# Cer 18:1;O2/23:0;O

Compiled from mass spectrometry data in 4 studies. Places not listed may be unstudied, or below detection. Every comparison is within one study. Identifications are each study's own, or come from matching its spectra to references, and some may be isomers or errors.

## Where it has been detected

  intestinal lumen (Homo sapiens)	1 study
  stool (Homo sapiens)	1 study
  feces (Mus musculus)	1 study
  lung (Mus musculus)	1 study
  brain (Mus musculus)	1 study